## Homo sapiens ALDH3A1 (Aldehyde dehydrogenase, dimeric NADP-preferring)

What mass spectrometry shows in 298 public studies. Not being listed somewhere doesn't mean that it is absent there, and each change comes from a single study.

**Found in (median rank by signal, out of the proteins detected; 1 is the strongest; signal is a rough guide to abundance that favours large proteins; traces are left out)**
OE19 cells	no. 4 of 3200 (1 study)
upper respiratory tract swabs (Homo sapiens with Severe acute respiratory syndrome coronavirus 2)	no. 7 of 1200 (1 study)
nasal epithelium ALI culture	no. 21 of 4300 (1 study)
nasal epithelium ALI culture (Homo sapiens with Severe acute respiratory syndrome coronavirus 2)	no. 24 of 4300 (1 study)
A549 cells (Homo sapiens with Influenza B virus)	no. 45 of 5300 (1 study)
Hs 766T cells	no. 32 of 2400 (2 studies, 24 to 39)
nasal secretions	no. 27 of 1400 (1 study)
A549 cells	no. 64 of 6100 (32 studies, middle half 44 to 130)
A549 cells (Homo sapiens with Influenza A virus)	no. 74 of 7100 (4 studies, 30 to 270)
nasopharyngeal swab (Homo sapiens with Severe acute respiratory syndrome coronavirus 2)	no. 9 of 100 (1 study)
A549 cells (Homo sapiens with Severe acute respiratory syndrome coronavirus 2)	no. 58 of 4100 (4 studies, 49 to 74)
HCCLM3 cells	no. 72 of 5800 (1 study)
air-liquid interface bronchial epithelial cultures (Homo sapiens with Rhinovirus C)	no. 43 of 1900 (1 study)
esophageal epithelium	no. 76 of 2500 (1 study)
alveolar type 2 epithelial cells	no. 79 of 2600 (1 study)
BxPC-3 cells	no. 97 of 3300 (3 studies, 92 to 99)
tear fluid	no. 78 of 2100 (8 studies, middle half 74 to 86)
NUGC cells	no. 93 of 2200 (1 study)
A549-hACE2 cells (Homo sapiens with Severe acute respiratory syndrome coronavirus 2)	no. 180 of 6700 (1 study)
A549-ACE2 cells (Homo sapiens with Severe acute respiratory syndrome-related coronavirus)	no. 170 of 5700 (1 study)
A549-hACE2 cells	no. 180 of 6700 (1 study)
tear fluid and conjunctival cells	no. 76 of 1100 (1 study)
A549-ACE2 cells	no. 180 of 5700 (3 studies, 160 to 310)
A549-ACE2 cells (Homo sapiens with Severe acute respiratory syndrome coronavirus 2)	no. 200 of 5700 (3 studies, 160 to 280)
gingiva	no. 110 of 1400 (1 study)
A549 cells (Homo sapiens with Human adenovirus C serotype 5)	no. 210 of 5600 (1 study)
esophagus	no. 160 of 2800 (6 studies, 80 to 970)
enteroids	no. 260 of 6300 (1 study)
bronchoalveolar lavage fluid	no. 160 of 1800 (5 studies, 19 to 2000)
dermal interstitial fluid	no. 130 of 1300 (1 study)
adrenal gland	no. 230 of 3600 (1 study)
pancreatic ductal adenocarcinoma cells	no. 150 of 1400 (1 study)
KM12L4a cells	no. 300 of 5600 (1 study)
epidermis	no. 200 of 2400 (2 studies, 84 to 320)
olfactory mucosa	no. 250 of 3300 (1 study)
skin dermal-epidermal junction	no. 140 of 920 (1 study)
SW48 cells	no. 290 of 3400 (1 study)
aqueous humor	no. 140 of 740 (6 studies, 28 to 180)
patient-derived tumoroids	no. 410 of 6600 (1 study)
prostate cancer organoids	no. 460 of 7100 (1 study)
honeycomb cyst airway	no. 340 of 3500 (1 study)
anterior lens capsule	no. 430 of 5500 (1 study)
gastric cancer cell lines	no. 520 of 7500 (1 study)
H1944 cells	no. 310 of 2700 (1 study)
sputum	no. 260 of 1800 (3 studies, 140 to 760)
nasal mucosa	no. 310 of 2400 (2 studies, 250 to 370)
SW1990 cells	no. 520 of 7000 (1 study)
jejunal enteroids	no. 530 of 6700 (1 study)
saliva	no. 150 of 540 (13 studies, middle half 100 to 280)
intestinal epithelial cell monolayers	no. 490 of 5500 (1 study)
H460 cells	no. 360 of 3000 (1 study)
saliva (microbial community with Homo sapiens)	no. 220 of 1100 (1 study)
NUGC-4 cells	no. 360 of 2300 (1 study)
KM12SM cells	no. 620 of 6700 (1 study)
glioblastoma primary cells	no. 460 of 3200 (1 study)
gingival crevicular fluid (Homo sapiens with microbial community)	no. 410 of 2500 (1 study)
HPAF-II cells	no. 440 of 2700 (3 studies, 330 to 500)
urothelial tumoroids	no. 550 of 3800 (1 study)
Ishikawa cells	no. 660 of 5400 (2 studies, 320 to 1000)
stratum corneum	no. 540 of 3500 (1 study)
small airway	no. 470 of 2600 (1 study)
RT-112 cells	no. 490 of 2600 (2 studies, 420 to 560)
skin	no. 570 of 3400 (11 studies, middle half 480 to 1100)
colorectal cancer organoids	no. 770 of 6200 (3 studies, 660 to 1100)
Huh1 cells	no. 750 of 5900 (2 studies, 480 to 1000)
bronchial epithelial cells	no. 600 of 3700 (3 studies, 120 to 2600)
HepaRG cells	no. 480 of 2200 (3 studies, 420 to 980)
urothelial tumor cells	no. 640 of 3700 (1 study)
tonsil	no. 670 of 3600 (2 studies, 420 to 920)
anus	no. 570 of 2600 (1 study)
Capan-2 cells	no. 610 of 2400 (3 studies, 200 to 750)
KM12C cells	no. 1100 of 6800 (1 study)
MKN cells	no. 630 of 2200 (1 study)
VM-Cub-1 cells	no. 660 of 2400 (1 study)
HaCaT cells	no. 760 of 3200 (8 studies, middle half 520 to 1800)
neuroblastoma cells	no. 400 of 800 (1 study)
thyroid	no. 670 of 2200 (1 study)
oral squamous cell carcinoma	no. 1000 of 4600 (1 study)
endometrium	no. 960 of 4000 (1 study)
vitreous humor	no. 400 of 640 (1 study)
HPAC cells	no. 1000 of 4100 (2 studies, 730 to 1300)
AsPC-1 cells	no. 1000 of 4000 (3 studies, 600 to 1300)
HCC1937 cells	no. 1000 of 4100 (1 study)
HBEC3-KT cells	no. 1100 of 4600 (1 study)
oral squamous cell carcinoma tissue	no. 680 of 1700 (1 study)
lens	no. 540 of 980 (1 study)
lung airway cells	no. 670 of 1500 (1 study)
gingival crevicular fluid	no. 520 of 880 (1 study)
EBC-1 cells	no. 1500 of 7100 (1 study)
pericytes	no. 1500 of 6500 (1 study)
SW1463 cells	no. 1800 of 8600 (1 study)
HPNE cells	no. 1300 of 4900 (1 study)
testis	no. 860 of 2000 (1 study)
MKN45 cells	no. 970 of 2400 (1 study)
valve interstitial cells	no. 1700 of 7600 (1 study)
skin organoid epidermis	no. 1700 of 7100 (1 study)
SUIT-2 cells	no. 1000 of 2500 (1 study)
bile duct	no. 610 of 880 (1 study)
Huh7 cells (Homo sapiens with Severe acute respiratory syndrome coronavirus 2)	no. 1400 of 4200 (1 study)
lung	no. 1400 of 4700 (5 studies, 1100 to 2600)
metastatic pancreatic ductal adenocarcinoma tumor	no. 1800 of 7000 (1 study)
NCI-H292 cells	no. 960 of 2000 (1 study)
lung adenocarcinoma cells	no. 1800 of 7100 (2 studies, 580 to 3000)
colon organoids	no. 1200 of 3300 (3 studies, 390 to 3700)
pancreas	no. 1700 of 6300 (2 studies, 1000 to 2400)
retina	no. 1000 of 2100 (1 study)
DLD-1 cells	no. 1500 of 4600 (7 studies, 1000 to 2100)
head and neck squamous cell carcinoma tumor	no. 2100 of 9200 (1 study)
cultured breast cell line	no. 1900 of 6900 (1 study)
AGS cells	no. 1600 of 5300 (3 studies, 1500 to 5000)
dermis	no. 1100 of 2500 (2 studies, 750 to 1500)
MCF10A cells	no. 1700 of 4900 (8 studies, middle half 800 to 2400)
pericytes (Homo sapiens with Severe acute respiratory syndrome coronavirus 2)	no. 1900 of 6500 (1 study)
breast	no. 1900 of 5900 (1 study)
SK-OV-3 cells	no. 1500 of 3900 (3 studies, 850 to 2000)
pancreatic cancer cell lines	no. 1500 of 3500 (1 study)
keratinocytes	no. 1700 of 4600 (2 studies, 970 to 2400)
Ewing sarcoma xenograft tumors (Homo sapiens with Mus musculus)	no. 1900 of 5600 (1 study)
pericytes (Homo sapiens with Human immunodeficiency virus 1 with Severe acute respiratory syndrome coronavirus 2)	no. 2100 of 6500 (1 study)
dental plaque (microbial community with Homo sapiens)	no. 1300 of 2500 (1 study)
HT-29 cells	no. 2300 of 8000 (4 studies, 1200 to 3900)
HFFF-TERT fibroblasts (Homo sapiens with Human betaherpesvirus 5)	no. 2300 of 7800 (1 study)
transplanted colon organoids	no. 1800 of 4700 (1 study)
KM12 cells	no. 2000 of 5500 (2 studies, 940 to 3000)
urinary bladder	no. 1800 of 4600 (1 study)
H4 cells	no. 2000 of 5100 (1 study)
LS174T cells	no. 2200 of 6000 (1 study)
SKOV3-IP1 cells	no. 2300 of 6300 (1 study)
PC-3 cells	no. 2500 of 7200 (6 studies, 1000 to 4600)
Caco-2 cells (Homo sapiens with Severe acute respiratory syndrome coronavirus 2)	no. 2100 of 5100 (2 studies, 2000 to 2200)
cancer cell lines	no. 2400 of 6600 (1 study)
mammary epithelial and breast cancer cell lines	no. 2000 of 4300 (1 study)
LN-18 cells	no. 1500 of 2300 (1 study)
limbal epithelial stem cells	no. 2000 of 4100 (1 study)
urothelial cells	no. 2800 of 7500 (1 study)
melanoma	no. 2500 of 6100 (2 studies, 1600 to 3500)
LS180 cells	no. 3500 of 11000 (1 study)
bronchial epithelial cells (Homo sapiens with Severe acute respiratory syndrome coronavirus 2)	no. 2500 of 5400 (1 study)
medulla oblongata	no. 1800 of 2900 (1 study)
urothelial cells (Homo sapiens with BK polyomavirus)	no. 2900 of 7500 (1 study)
H4 neuroglioma cells	no. 2000 of 3500 (1 study)
bronchial epithelial cells (Homo sapiens with Severe acute respiratory syndrome-related coronavirus)	no. 2500 of 5400 (1 study)
HaCaT cells (Homo sapiens with Human alphaherpesvirus 1)	no. 2600 of 5800 (1 study)
pancreatic ductal adenocarcinoma xenograft (Homo sapiens with Mus musculus)	no. 1900 of 2800 (1 study)
GP2d cells	no. 2900 of 6700 (1 study)
low-grade serous ovarian carcinoma cell lines	no. 2700 of 5500 (1 study)
colon	no. 2400 of 4400 (2 studies, 1900 to 2800)
MDA-MB-468 cells	no. 3000 of 6700 (1 study)
pancreatic cancer cells	no. 3000 of 6300 (1 study)
pancreatic neuroendocrine neoplasm	no. 3200 of 7000 (1 study)
lung tumor	no. 3200 of 6600 (3 studies, 1300 to 4100)
jejunal enterocytes	no. 3200 of 6200 (1 study)
OE33 cells	no. 3000 of 5500 (1 study)
pancreatic stroma	no. 3100 of 5300 (1 study)
colon goblet cells	no. 3500 of 6800 (1 study)
PNT1A cells	no. 3100 of 5300 (1 study)
colorectal tumor	no. 4400 of 10000 (1 study)
LM2 cells	no. 3800 of 7400 (1 study)
A431 cells	no. 2900 of 4400 (1 study)
dermal fibroblasts	no. 3400 of 5800 (3 studies, 3400 to 3600)
H441 cells	no. 3900 of 7600 (1 study)
organotypic epidermis	no. 3800 of 6700 (1 study)
PSN1 cells	no. 4400 of 8900 (1 study)
MIA PaCa-2 cells	no. 3900 of 6700 (2 studies, 2500 to 5300)
jejunal mucosa	no. 3900 of 6400 (1 study)
exocrine pancreas parenchyma	no. 3800 of 5900 (1 study)
LM3 cells	no. 3600 of 5300 (1 study)
BT-20 cells	no. 3800 of 6000 (2 studies, 2500 to 5200)
induced pluripotent stem cells	no. 4300 of 7100 (1 study)
renal proximal tubular epithelial cells	no. 4400 of 7500 (1 study)
liver spheroids	no. 3900 of 5900 (1 study)
renal proximal tubular epithelial cells (Homo sapiens with BK polyomavirus)	no. 4500 of 7500 (1 study)
LS1034 cells	no. 4600 of 7900 (1 study)
synovial fibroblasts	no. 4100 of 6000 (1 study)
glioma stem cells	no. 4900 of 8500 (2 studies, 3400 to 6400)
RKO cells	no. 4500 of 7000 (1 study)

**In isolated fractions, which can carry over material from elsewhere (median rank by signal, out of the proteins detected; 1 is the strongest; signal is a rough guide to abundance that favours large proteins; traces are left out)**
MHCCLM3 cells, extracellular vesicles	no. 26 of 1500 (1 study)
MHCC97L cells, extracellular vesicles	no. 27 of 1500 (1 study)
endometrial tumor, extracellular vesicles	no. 22 of 900 (1 study)
OE21 cells, culture medium	no. 27 of 1200 (1 study)
gastric mucus, mucus	no. 31 of 970 (1 study)
A549 cells, late endosomes (Homo sapiens with Influenza A virus)	no. 87 of 7200 (1 study)
bronchoalveolar lavage fluid, depleted of abundant proteins	no. 42 of 1200 (2 studies, 35 to 48)
A549 cells, early endosomes (Homo sapiens with Influenza A virus)	no. 140 of 7400 (1 study)
BxPC-3 cells, extracellular vesicles (Homo sapiens with Rattus norvegicus)	no. 53 of 960 (1 study)
A549 cells, cytosol (Homo sapiens with Influenza A virus)	no. 29 of 240 (1 study)
A549 cells, culture medium	no. 110 of 2900 (2 studies, 54 to 180)
BxPC-3 cells, extracellular vesicles	no. 61 of 650 (1 study)
nasal epithelial cells, mucus	no. 170 of 4000 (1 study)
A549 cells, cytosol	no. 40 of 210 (1 study)
bronchial epithelial cells, mucus	no. 230 of 4000 (1 study)
salivary pellicle, pellicle	no. 81 of 450 (1 study)
HepaRG cells, culture medium	no. 110 of 640 (1 study)
H2228 cells, culture medium	no. 190 of 1300 (1 study)
BxPC-3 cells, culture medium	no. 280 of 2600 (1 study)
KM12L4a cells, culture medium	no. 350 of 2700 (1 study)
saliva, extracellular vesicles	no. 230 of 1100 (1 study)
stomach, ultrafiltrate below 10 kDa	no. 380 of 1700 (1 study)
MCF10A cells, extracellular vesicles	no. 590 of 2100 (1 study)

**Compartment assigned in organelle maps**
cytosol	HaCaT cells, A549 cells

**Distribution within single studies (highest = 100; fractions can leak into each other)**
esophagus cancer cell lines 100, stomach cancer cell lines 30, large intestine cancer cell lines 24, upper aerodigestive tract cancer cell lines 21, down to soft tissue cancer cell lines 8
HCC1937 cells 100, BT-549 cells 28, MCF7 cells 18, HCC1954 cells 18, down to HCC1569 cells 14
MDA-MB-468 cells 100, HCC1937 cells 71, MDA-MB-231 cells 30, BT-549 cells 26, down to SUM185PE cells 21
HT-29 cells 100, induced pluripotent stem cells 31, RKO cells 26
NUGC cells 100, MKN cells 13, HFE cells 1
HuH-1 cells 100, SNU-387 cells 30, PH5CH hepatocytes 1, Hep3B cells 1, down to HLE cells 1
SW1990 cells 100, AsPC-1 cells 47, HPAC cells 32, MIA PaCa-2 cells 3, down to PANC-1 cells 1
A549 cells 100, RKO cells 1, LNCaP cells 1, U2OS cells 1, down to HEK293 cells 1
HuH-1 cells 100, SNU-387 cells 29, PH5CH cells 1, Hep3B cells 1, down to HLE cells 1
NCI-H1437 cells culture medium 100, NCI-H1975 cells culture medium 25

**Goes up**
cisplatin-resistant vs control, in human A549 lung adenocarcinoma cells: 1.8× (n=3)
actinomycin D + nutlin-3a vs untreated, in human A549 lung carcinoma cells (lysate): 2.3× (n=3)
MDM2 knockout vs non-targeting control, both infected with SARS-CoV-2, in human A549 lung adenocarcinoma cells expressing ACE2 and H2B-mRFP, infected with SARS-CoV-2: 1.8× (n=4)
cisplatin vs dimethylformamide vehicle, in human A549 lung carcinoma cells: 1.9× (n=5)
PRDX6 knockdown vs control siRNA, in human A549 lung carcinoma cells: 1.9× (n=3)
4 Gy ionizing radiation vs unirradiated, both control siRNA, in human A549 lung carcinoma cells: 1.5× (n=3)
PRDX6 knockdown vs control siRNA, both with 4 Gy ionizing radiation, in human A549 lung carcinoma cells: 1.9× (n=3)
term vs second trimester gestation, in extracellular vesicles isolated from human amniotic fluid: 4.4× (n=6)
STM METTL3 inhibitor vs DMSO, in cultured human cells: 1.7× (n=4)
120 days of differentiation vs undifferentiated stem cells, in human neocortex-derived neuroepithelial stem cell cultures: 28× (n=2)
neoplastic parenchyma vs histologically healthy acinar parenchyma, in microdissected parenchymal regions of pancreas from pancreatic ductal adenocarcinoma patients: 2.9× (n=9)
middle-dose deoxynivalenol vs DMSO vehicle, in differentiated human HepaRG hepatocyte-like cells: 1.6× (n=4)
high-dose deoxynivalenol vs DMSO vehicle, in differentiated human HepaRG hepatocyte-like cells: 1.9× (n=4)
hepatocellular carcinoma tumor vs adjacent non-tumorous liver, in immune cell-depleted cell pellets (tumor, hepatocyte and stromal cells) from liver tissue of patients with hepatocellular carcinoma: 25× (n=29)
tetrathiomolybdate (48 h) vs untreated, in reporter-positive cells, in SOX2/OCT4-GFP reporter-positive sorted human MDA-MB-231 LM2 breast cancer cells: 1.4× (n=4)
fibrotic uninvolved airways vs non-fibrotic control airways, in airway cells laser-microdissected from human lung tissue sections: 1.6× (n=6)
fibrotic honeycomb airways vs non-fibrotic control airways, in airway cells laser-microdissected from human lung tissue sections: 3.6× (n=6)
fibrotic honeycomb airways vs fibrotic uninvolved airways, in airway cells laser-microdissected from human lung tissue sections: 2.5× (n=10)
radioresistant OE33R vs parental radiosensitive OE33P, in human OE33 oesophageal adenocarcinoma cells: 1.8× (n=4)
PC3 prostate cancer cells vs benign RWPE-1 cells, both in MEM, in human PC3 prostate cancer cells vs human RWPE-1 benign prostate epithelial cells: 4× (n=3)
β-boswellic acid (50 µM, 48 h) vs untreated, in human PC-3 prostate cancer cells: 1.5× (n=3)
KSFM vs MEM culture medium in RWPE-1 cells, in human RWPE-1 benign prostate epithelial cells: 2.2× (n=3)
1 month after non-surgical periodontal treatment vs before treatment, in saliva of adults with stage III grade C periodontitis: 1.8× (n=10)
ELX/TEZ/IVA treatment vs baseline before treatment, in sputum of people with cystic fibrosis: 1.8× (n=23)
hypoxia vs normoxia, both at pH 7.4, in human SW1222 colorectal cancer cells: 1.9× (n=3)
hypoxia vs normoxia, both at pH 6.4, in human SW1222 colorectal cancer cells: 2.2× (n=3)
acidic pH 6.4 vs pH 7.4, both in hypoxia, in human SW1222 colorectal cancer cells: 2.9× (n=3)
SW620 vs SW480 cells, in human SW620 colorectal adenocarcinoma cells vs human SW480 colorectal adenocarcinoma cells: 1.5× (n=3)
Sjögren's syndrome dry eye vs healthy subjects, in tear fluid collected on Schirmer strips from human adults: 4× (n=6)
Sertoli cell only syndrome vs obstructive azoospermia with normal spermatogenesis, in formalin-fixed paraffin-embedded testis biopsies from men with azoospermia: 2.5× (n=9)

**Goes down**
22Rv1 prostate cancer cells vs benign RWPE-1 cells, both in MEM, in human 22Rv1 prostate cancer cells vs human RWPE-1 benign prostate epithelial cells: quantified only in RWPE-1 MEM (n=3)
TGF-β1 (2 ng/ml, days 7-13) vs untreated, both at day 13, in primary human alveolar type 2 epithelial cells cultured in decellularized human lung slices (newly synthesized proteins): 5.5× (n=4)
BT-549 triple-negative breast cancer cells vs non-tumorigenic MCF-10A cells, in human BT-549 breast cancer cells vs human MCF-10A breast epithelial cells: 6.2× (n=9)
oral squamous cell carcinoma vs normal-looking adjacent mucosa, in buccal mucosa tissue of human patients: quantified only in normal control (n=4)
conversion into adipocyte-like cells vs non-converted fibroblasts, in normal human dermal fibroblasts cultured in vitro: quantified only in Fibroblasts (n=6)
active eosinophilic esophagitis vs controls without active disease, in esophageal biopsies from people: 2.4× (n=15)
eosinophilic esophagitis vs healthy control, in esophageal epithelial biopsies from adults: 1.7× (n=10)
invasive carcinoma vs FOXJ1-negative epithelium, in laser-microdissected epithelial cells from human fallopian tube lesions and high-grade serous carcinoma: 2.5× (n=6)
TGFB1 (10 ng/mL, 48 h) vs untreated, in human HCCLM3 hepatocellular carcinoma cells: 1.6× (n=3)
iPSC 201B7 vs parental dermal fibroblasts, in human induced pluripotent stem cells 201B7 vs human dermal fibroblasts HDF1388 in culture: quantified only in Fibroblasts (n=3)
basal-out suspension culture vs Matrigel culture, both in differentiation medium for 6 days, in human jejunal enteroids derived from adult stem cells: 2.4× (n=4)
apical-out suspension culture vs Matrigel culture, both in differentiation medium for 6 days, in human jejunal enteroids derived from adult stem cells: 2.2× (n=4)
LNCaP prostate cancer cells vs benign RWPE-1 cells, both in MEM, in human LNCaP prostate cancer cells vs human RWPE-1 benign prostate epithelial cells: quantified only in RWPE-1 MEM (n=3)
MDA-MB-231 triple-negative breast cancer cells vs non-tumorigenic MCF-10A cells, in human MDA-MB-231 breast cancer cells vs human MCF-10A breast epithelial cells: 4.6× (n=9)
day 3 vs day 0 of neuronal induction, 2D culture, in human ReNcell neural stem cells differentiated into neurons: 1.8× (n=2)
day 8 vs day 0 of neuronal induction, 2D culture, in human ReNcell neural stem cells differentiated into neurons: 1.6× (n=2)
day 18 vs day 0 of neuronal induction, 2D culture, in human ReNcell neural stem cells differentiated into neurons: 2.7× (n=2)
day 8 vs day 0 of neuronal induction, 3D culture, in human ReNcell neural stem cells differentiated into neurons: 1.6× (n=2)
day 18 vs day 0 of neuronal induction, 3D culture, in human ReNcell neural stem cells differentiated into neurons: 1.5× (n=2)
7 days after wounding vs 1 day after wounding, in full-thickness skin biopsies from leg wounds of healthy older adults: 1.5× (n=14)
500 nM decitabine vs untreated, in human SKOV3-IP1 ovarian cancer cells: 6.4× (n=3)

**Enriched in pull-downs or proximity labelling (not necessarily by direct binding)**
HA-ATL3 pull-down vs HA tag alone, dengue virus 2 infected, in anti-HA pull-downs from human A549 cells constitutively expressing HA-tagged proteins: 4.9× (n=4)
HA-SARS-CoV-2 ORF3 pull-down vs control pull-down, in anti-HA pull-downs from human A549 cells expressing HA-tagged viral proteins: 6.3× (n=4)
BRD9-TurboID vs mCherry-TurboID control, in streptavidin pull-downs of biotinylated proteins from human A549 cells expressing BRD9-TurboID vs streptavidin pull-downs of biotinylated proteins from human A549 cells expressing mCherry-TurboID: 2.4× (n=3)
V5-FFAR2 pull-down vs V5-EGFP pull-down, both after IFNα, in anti-V5 pull-downs from human A549 cells expressing doxycycline-induced V5-tagged proteins: quantified only in FFAR2 IFN (n=3)
3D spheroids (tumor-initiating cell enriched) vs 2D culture, in human L3.6pl pancreatic cancer cells: 2× (n=2)
3D spheroids (tumor-initiating cell enriched) vs 2D culture, in human L3.6sl pancreatic cancer cells: 1.8× (n=2)

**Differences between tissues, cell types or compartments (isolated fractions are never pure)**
late vs early endosomes, infected without amphotericin B, in Homo sapiens A549 cells: 2× higher (n=3)
HT-29 cells vs iPSCs, in Homo sapiens: 3.2× higher (n=3)
ductal organoids vs exocrine tissue, in Homo sapiens: 1400× higher (n=2)

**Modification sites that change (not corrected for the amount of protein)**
S5 phosphorylation (P30838): lapatinib (2 h) vs DMSO, in human OE19 oesophageal adenocarcinoma cells: 3.5× higher (n=3)